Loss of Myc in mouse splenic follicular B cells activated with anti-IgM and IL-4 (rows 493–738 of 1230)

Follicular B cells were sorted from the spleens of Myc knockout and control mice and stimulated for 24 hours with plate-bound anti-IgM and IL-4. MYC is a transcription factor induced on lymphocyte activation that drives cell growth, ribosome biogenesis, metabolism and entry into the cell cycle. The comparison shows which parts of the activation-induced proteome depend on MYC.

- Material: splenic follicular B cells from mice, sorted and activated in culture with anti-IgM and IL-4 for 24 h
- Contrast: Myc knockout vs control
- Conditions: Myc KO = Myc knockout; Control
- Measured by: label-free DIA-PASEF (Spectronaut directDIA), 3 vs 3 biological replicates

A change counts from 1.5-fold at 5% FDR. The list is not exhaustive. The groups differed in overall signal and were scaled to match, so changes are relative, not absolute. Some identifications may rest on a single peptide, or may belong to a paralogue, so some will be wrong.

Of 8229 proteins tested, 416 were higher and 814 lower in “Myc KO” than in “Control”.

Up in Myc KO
symbol	protein_name	fold_change
Znf768	Zinc finger protein 768	1.8×
Reep4	Receptor expression-enhancing protein 4	1.8×
Smap	Small acidic protein	1.8×
Crebrf	CREB3 regulatory factor	1.8×
Isg20	Interferon-stimulated gene 20 kDa protein	1.8×
Cpt1a	Carnitine O-palmitoyltransferase 1, liver isoform	1.8×
Cybc1	Cytochrome b-245 chaperone 1	1.8×
Kynu	Kynureninase	1.8×
Cmtm7	CKLF-like MARVEL transmembrane domain-containing protein 7	1.8×
Nhej1	Non-homologous end-joining factor 1	1.8×
Spcs1	Signal peptidase complex subunit 1	1.8×
Sec22a	Vesicle-trafficking protein SEC22a	1.8×
Mapk9	Mitogen-activated protein kinase 9	1.8×
Alg10b	Dol-P-Glc:Glc(2)Man(9)GlcNAc(2)-PP-Dol alpha-1,2-glucosyltransferase	1.8×
Il6ra	Interleukin-6 receptor subunit alpha	1.8×
P01675	Ig kappa chain V-VI region XRPC 44	1.8×
Prkab1	5'-AMP-activated protein kinase subunit beta-1	1.8×
Acbd5	Acyl-CoA-binding domain-containing protein 5	1.8×
Gpr107	Protein GPR107	1.8×
Scimp	SLP adapter and CSK-interacting membrane protein	1.8×
Ate1	Arginyl-tRNA--protein transferase 1	1.8×
Cox6c	Cytochrome c oxidase subunit 6C	1.8×
Lamp1	Lysosome-associated membrane glycoprotein 1	1.8×
Pygl	Glycogen phosphorylase, liver form	1.8×
Oas1a	2'-5'-oligoadenylate synthase 1A	1.8×
Npc1	NPC intracellular cholesterol transporter 1	1.8×
Tap1	Antigen peptide transporter 1	1.8×
Clk4	Dual specificity protein kinase CLK4	1.8×
Hmgb1	High mobility group protein B1	1.8×
Cemip2	Cell surface hyaluronidase	1.8×
Slfn1	Schlafen family member 1	1.8×
Rac2	Ras-related C3 botulinum toxin substrate 2	1.7×
Cd69	Early activation antigen CD69	1.7×
Mynn	Myoneurin	1.7×
Rhof	Rho-related GTP-binding protein RhoF	1.7×
Gprasp1	G-protein coupled receptor-associated sorting protein 1	1.7×
Fah	Fumarylacetoacetase	1.7×
Q8K039	Uncharacterized protein KIAA1143 homolog	1.7×
Fen1	Flap endonuclease 1	1.7×
Gzma	Granzyme A	1.7×
Mob3c	MOB kinase activator 3C	1.7×
Vps26b	Vacuolar protein sorting-associated protein 26B	1.7×
Kcnab2	Voltage-gated potassium channel subunit beta-2	1.7×
Ralb	Ras-related protein Ral-B	1.7×
Snrk	SNF-related serine/threonine-protein kinase	1.7×
Gxylt1	Glucoside xylosyltransferase 1	1.7×
Anxa2	Annexin A2	1.7×
Ndufa7	NADH dehydrogenase [ubiquinone] 1 alpha subcomplex subunit 7	1.7×
Syk	Tyrosine-protein kinase SYK	1.7×
H2ac21	Histone H2A type 2-B	1.7×
Ca2	Carbonic anhydrase 2	1.7×
Dock6	Dedicator of cytokinesis protein 6	1.7×
Plekho1	Pleckstrin homology domain-containing family O member 1	1.7×
Chmp2b	Charged multivesicular body protein 2b	1.7×
Snapc1	snRNA-activating protein complex subunit 1	1.7×
Supt4h1a/Supt4h1b	Transcription elongation factor SPT4-A	1.7×
Mboat7	Membrane-bound acylglycerophosphatidylinositol O-acyltransferase MBOAT7	1.7×
Nfkbie	NF-kappa-B inhibitor epsilon	1.7×
Ado	2-aminoethanethiol dioxygenase	1.7×
Sap18	Histone deacetylase complex subunit SAP18	1.7×
Vamp5	Vesicle-associated membrane protein 5	1.7×
Igtp	Immunity-related GTPase family M protein 3	1.7×
Gimap1	GTPase IMAP family member 1	1.7×
Gramd1a	Protein Aster-A	1.7×
Fam107b	Protein FAM107B	1.7×
Nipsnap2	Protein NipSnap homolog 2	1.7×
Ifngr1	Interferon gamma receptor 1	1.7×
Exog	Nuclease EXOG, mitochondrial	1.7×
Vti1a	Vesicle transport through interaction with t-SNAREs homolog 1A	1.7×
Golt1b	Vesicle transport protein GOT1B	1.7×
Tram1	Translocating chain-associated membrane protein 1	1.7×
Mtnd5	NADH-ubiquinone oxidoreductase chain 5	1.7×
Brpf3	Bromodomain and PHD finger-containing protein 3	1.7×
Rdh12	Retinol dehydrogenase 12	1.7×
Gpr171	G-protein coupled receptor 171	1.7×
Cmas	N-acylneuraminate cytidylyltransferase	1.7×
Acss2	Acetyl-coenzyme A synthetase, cytoplasmic	1.7×
Cyc1	Cytochrome c1, heme protein, mitochondrial	1.7×
Cyb5r3	NADH-cytochrome b5 reductase 3	1.7×
Pank1	Pantothenate kinase 1	1.7×
Nr4a3	Nuclear receptor subfamily 4 group A member 3	1.7×
Map3k3	Mitogen-activated protein kinase kinase kinase 3	1.7×
Wdr90	WD repeat-containing protein 90	1.7×
Ppfibp2	Liprin-beta-2	1.7×
Tmem30a	Cell cycle control protein 50A	1.7×
Slc25a24	Mitochondrial adenyl nucleotide antiporter SLC25A24	1.7×
Gch1	GTP cyclohydrolase 1	1.7×
Dpp8	Dipeptidyl peptidase 8	1.7×
Slc9a1	Sodium/hydrogen exchanger 1	1.6×
Irf3	Interferon regulatory factor 3	1.6×
Rrad	GTP-binding protein RAD	1.6×
Blvrb	Flavin reductase (NADPH)	1.6×
Pecam1	Platelet endothelial cell adhesion molecule	1.6×
Cnn3	Calponin-3	1.6×
Tlr9	Toll-like receptor 9	1.6×
Ap3m2	AP-3 complex subunit mu-2	1.6×
Tmem109	Voltage-gated monoatomic cation channel TMEM109	1.6×
Unc50	Protein unc-50 homolog	1.6×
Slc25a11	Mitochondrial 2-oxoglutarate/malate carrier protein	1.6×
Rasgrp3	RasGRP3	1.6×
P03976	Ig kappa chain V-II region 17S29.1	1.6×
Slc30a5	Proton-coupled zinc antiporter SLC30A5	1.6×
Ovca2	Esterase OVCA2	1.6×
Kmt5c	Histone-lysine N-methyltransferase KMT5C	1.6×
Cd36	Platelet glycoprotein 4	1.6×
Lemd2	LEM domain-containing protein 2	1.6×
Man1a1	Mannosyl-oligosaccharide 1,2-alpha-mannosidase IA	1.6×
Epc1	Enhancer of polycomb homolog 1	1.6×
Cers6	Ceramide synthase 6	1.6×
Adap1	E9ArfGAP with dual PH domains 1	1.6×
Scly	Selenocysteine lyase	1.6×
Tagap	T-cell activation Rho GTPase-activating protein	1.6×
Rdh14	Retinol dehydrogenase 14	1.6×
Stom	Stomatin	1.6×
Cd47	Leukocyte surface antigen CD47	1.6×
Rab5a	Ras-related protein Rab-5A	1.6×
Mrps16	Small ribosomal subunit protein bS16m	1.6×
Trappc11	Trafficking protein particle complex subunit 11	1.6×
Irf9	Interferon regulatory factor 9	1.6×
Vapa	Vesicle-associated membrane protein-associated protein A	1.6×
Lsm4	U6 snRNA-associated Sm-like protein LSm4	1.6×
Arhgef1	Rho guanine nucleotide exchange factor 1	1.6×
Msh3	DNA mismatch repair protein Msh3	1.6×

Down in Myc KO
gene	name	fold_change
Psmg2	Proteasome assembly chaperone 2	2.4×
Mtco1	Cytochrome c oxidase subunit 1	2.3×
Fbll1	RNA 2'-O-methyltransferase FBLL1	2.3×
Snrpa	U1 small nuclear ribonucleoprotein A	2.3×
Lyrm4	LYR motif-containing protein 4	2.3×
Mad2l1	Mitotic spindle assembly checkpoint protein MAD2A	2.3×
Gpt2	Alanine aminotransferase 2	2.3×
Mcm8	DNA helicase MCM8	2.3×
Tango6	Transport and Golgi organization protein 6 homolog	2.3×
Desi1	Desumoylating isopeptidase 1	2.3×
Plxnb2	Plexin-B2	2.3×
Rsl1d1	Ribosomal L1 domain-containing protein 1	2.3×
Slc39a6	Zinc transporter ZIP6	2.3×
Appbp2	Amyloid protein-binding protein 2	2.3×
Usp36	Ubiquitin carboxyl-terminal hydrolase 36	2.3×
Cdca7	Cell division cycle-associated protein 7	2.3×
Uqcrb	Cytochrome b-c1 complex subunit 7	2.3×
Gpr180	Integral membrane protein GPR180	2.3×
Trappc2l	Trafficking protein particle complex subunit 2-like protein	2.3×
Rnf166	E3 ubiquitin-protein ligase RNF166	2.3×
Cdk4	Cyclin-dependent kinase 4	2.3×
Fam241a	Uncharacterized protein FAM241A	2.3×
Lats1	Serine/threonine-protein kinase LATS1	2.3×
Shmt1	Serine hydroxymethyltransferase, cytosolic	2.3×
Mettl1	tRNA (guanine-N(7)-)-methyltransferase	2.2×
Tnks	Poly [ADP-ribose] polymerase tankyrase-1	2.2×
Naf1	H/ACA ribonucleoprotein complex non-core subunit NAF1	2.2×
Caprin1	Caprin-1	2.2×
Focad	Focadhesin	2.2×
Cxxc5	CXXC-type zinc finger protein 5	2.2×
Zfp60	Zinc finger protein 60	2.2×
P10404	MLV-related proviral Env polyprotein	2.2×
Polr1b	DNA-directed RNA polymerase I subunit RPA2	2.2×
Mfsd3	Major facilitator superfamily domain-containing protein 3	2.2×
Triap1	TP53-regulated inhibitor of apoptosis 1	2.2×
Wdr43	WD repeat-containing protein 43	2.2×
Cebpz	CCAAT/enhancer-binding protein zeta	2.2×
Prr14l	E9Q7Proline rich 14-like	2.2×
Tnfrsf22	Tumor necrosis factor receptor superfamily member 22	2.2×
Rmi2	RecQ-mediated genome instability protein 2	2.2×
Cks2	Cyclin-dependent kinases regulatory subunit 2	2.2×
Chaf1a	Chromatin assembly factor 1 subunit A	2.2×
Abcb8	Mitochondrial potassium channel ATP-binding subunit	2.2×
Rps25	Small ribosomal subunit protein eS25	2.2×
Rpl34	Large ribosomal subunit protein eL34	2.2×
Psme3	Proteasome activator complex subunit 3	2.2×
Rfwd3	E3 ubiquitin-protein ligase RFWD3	2.2×
Rps15a	Small ribosomal subunit protein uS8	2.2×
Rab31	Ras-related protein Rab-31	2.2×
Snrpg	Small nuclear ribonucleoprotein G	2.2×
Zdhhc20	Palmitoyltransferase ZDHHC20	2.1×
Znf526	Zinc finger protein 526	2.1×
Hk2	Hexokinase-2	2.1×
Znf277	Zinc finger protein 277	2.1×
Nob1	RNA-binding protein NOB1	2.1×
Noc2l	Nucleolar complex protein 2 homolog	2.1×
Tk1	Thymidine kinase, cytosolic	2.1×
Poglut2	Protein O-glucosyltransferase 2	2.1×
Rps19bp1	Active regulator of SIRT1	2.1×
Nek8	Serine/threonine-protein kinase Nek8	2.1×
Dnajc5	DnaJ homolog subfamily C member 5	2.1×
Naa80	N-alpha-acetyltransferase 80	2.1×
Tet2	Methylcytosine dioxygenase TET2	2.1×
Rrm2	Ribonucleoside-diphosphate reductase subunit M2	2.1×
Tex30	Testis-expressed protein 30	2.1×
Ube2v2	Ubiquitin-conjugating enzyme E2 variant 2	2.1×
Acot7	Cytosolic acyl coenzyme A thioester hydrolase	2.1×
Ubiad1	UbiA prenyltransferase domain-containing protein 1	2.1×
Polr1c	DNA-directed RNA polymerases I and III subunit RPAC1	2.1×
Ipp	Actin-binding protein IPP	2.1×
Hgh1	Protein HGH1 homolog	2.1×
Rrp12	RRP12-like protein	2.1×
Bysl	Bystin	2.1×
Ltv1	Protein LTV1 homolog	2.1×
Mid1ip1	Mid1-interacting protein 1	2.1×
Rai1	Retinoic acid-induced protein 1	2.1×
Taok1	Serine/threonine-protein kinase TAO1	2.1×
Cfap97	Cilia- and flagella-associated protein 97	2.1×
Fignl1	Fidgetin-like protein 1	2.1×
Nrp2	Neuropilin-2	2.1×
Zfp64	Zinc finger protein 64	2.1×
Fastkd5	FAST kinase domain-containing protein 5, mitochondrial	2.1×
Selenbp1	Methanethiol oxidase	2.1×
Ino80d	INO80 complex subunit D	2.1×
Cisd3	CDGSH iron-sulfur domain-containing protein 3, mitochondrial	2.1×
Nifk	MKI67 FHA domain-interacting nucleolar phosphoprotein	2.1×
Hdgfl2	Hepatoma-derived growth factor-related protein 2	2×
Klhl25	Kelch-like protein 25	2×
Zbtb4	Zinc finger and BTB domain-containing protein 4	2×
Rrp1b	Ribosomal RNA processing protein 1 homolog B	2×
Tpm1	Tropomyosin alpha-1 chain	2×
Polr1h	DNA-directed RNA polymerase I subunit RPA12	2×
Trnau1ap	tRNA selenocysteine 1-associated protein 1	2×
Mrpl33	Large ribosomal subunit protein bL33m	2×
Ndufaf3	NADH dehydrogenase [ubiquinone] 1 alpha subcomplex assembly factor 3	2×
Gamt	Guanidinoacetate N-methyltransferase	2×
Slc38a7	Sodium-coupled neutral amino acid transporter 7	2×
Fdxacb1	Ferredoxin-fold anticodon-binding domain-containing protein 1 homolog	2×
Tfrc	Transferrin receptor protein 1	2×
Iap	IgE-binding protein	2×
Ppih	Peptidyl-prolyl cis-trans isomerase H	2×
Zbtb25	G3Zinc finger and BTB domain containing 25	2×
Ppbp	Q9Chemokine subfamily B Cys-X-Cys	2×
Lap3	Cytosol aminopeptidase	2×
Usp1	Ubiquitin carboxyl-terminal hydrolase 1	2×
Dglucy	D-glutamate cyclase, mitochondrial	2×
Prmt3	Protein arginine N-methyltransferase 3	2×
Cdk10	Cyclin-dependent kinase 10	2×
Ubap2	Ubiquitin-associated protein 2	2×
Gpn3	GPN-loop GTPase 3	2×
Mrpl53	Large ribosomal subunit protein mL53	2×
Znf653	Zinc finger protein 653	2×
Zcchc9	Zinc finger CCHC domain-containing protein 9	2×
Tmem230	Transmembrane protein 230	2×
Mrs2	Magnesium transporter MRS2 homolog, mitochondrial	2×
Orc1	Origin recognition complex subunit 1	2×
Plscr3	Phospholipid scramblase 3	2×
Ankrd10	Ankyrin repeat domain-containing protein 10	2×
Polr1g	DNA-directed RNA polymerase I subunit RPA34	2×
Psmd14	26S proteasome non-ATPase regulatory subunit 14	2×
Nat10	RNA cytidine acetyltransferase	2×
Fam98a	Protein FAM98A	2×
Rps16	Small ribosomal subunit protein uS9	2×